== yafC (Uncharacterized HTH-type transcriptional regulator YafC) in Escherichia coli ==

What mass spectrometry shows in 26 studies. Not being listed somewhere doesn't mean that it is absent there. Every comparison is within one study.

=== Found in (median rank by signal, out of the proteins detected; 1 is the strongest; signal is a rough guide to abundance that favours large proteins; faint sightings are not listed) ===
- biofilm; #1200 of 2400 (1 study)
- cultured cells (Escherichia coli with Escherichia virus T7); #1300 of 2700 (1 study)
- cultured cells; #1300 of 2100 (22 studies, middle half 990 to 1400)
- cultured cells (Escherichia coli with Escherichia phage hildybeyeler); #1500 of 2400 (1 study)

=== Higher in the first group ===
- early stationary phase vs exponential phase [Escherichia coli K-12 DH5α cells grown in M9LB medium]: 1.5-fold (n=3)
- sdsR deletion vs wild type [Escherichia coli K-12 MG1655 cells grown in Gutnick minimal medium and nitrogen-starved for 24 h]: 1.4-fold (n=3)

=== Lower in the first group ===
- periplasmic hGH production (DsbA signal peptide) vs empty vector [Escherichia coli W3110 Δrha cells carrying a rhamnose-inducible expression vector, grown in LB]: 2.2-fold (n=3)
- periplasmic hGH production (Hbp signal peptide) vs empty vector [Escherichia coli W3110 Δrha cells carrying a rhamnose-inducible expression vector, grown in LB]: 4.8-fold (n=3)
- periplasmic hGH production (OmpA signal peptide) vs empty vector [Escherichia coli W3110 Δrha cells carrying a rhamnose-inducible expression vector, grown in LB]: 2.4-fold (n=3)
- corramycin (0.125x MIC) vs DMSO [Escherichia coli ATCC 25922 cells grown in LB to early stationary phase]: 1.7-fold (n=4)